Gut amino acids and biogenic amines in Apis mellifera nurse workers compared with newly emerged workers

Nurse bees are in-hive workers, here aged 7 to 10 days, that have a fully established gut microbiota and feed on pollen to produce brood food. Their pooled guts, with the crop removed, were compared with those of workers on the day of emergence, whose guts hold few bacteria. Amino acids and biogenic amines were quantified by targeted LC-MS/MS.

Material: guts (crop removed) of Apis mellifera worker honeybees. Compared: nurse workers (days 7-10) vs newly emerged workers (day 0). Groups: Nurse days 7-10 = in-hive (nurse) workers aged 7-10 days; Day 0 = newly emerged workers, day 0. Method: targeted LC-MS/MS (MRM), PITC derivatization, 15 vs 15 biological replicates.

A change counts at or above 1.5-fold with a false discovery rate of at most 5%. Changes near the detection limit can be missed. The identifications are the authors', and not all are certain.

Of 23 compounds tested, 4 were higher and 7 lower in “Nurse days 7-10” than in “Day 0”.

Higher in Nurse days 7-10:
molecule,factor,consistent replicates
Tyramine,16-fold,15/15
GABA,4.1-fold,14/15
Ornithine,3.1-fold,14/15
Serotonin,2.6-fold,15/15

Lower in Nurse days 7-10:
metabolite,factor,consistent replicates
Tryptophan,2.5-fold,15/15
Tyrosine,2.4-fold,15/15
Lysine,2.3-fold,14/15
Arginine,2.2-fold,15/15
Kynurenine,2.1-fold,13/15
Phenylalanine,1.7-fold,15/15
Serine,1.7-fold,15/15

Tyramine shows the largest increase, followed by GABA, ornithine and serotonin. Tryptophan and its metabolite kynurenine are both lower, as are tyrosine, lysine and arginine.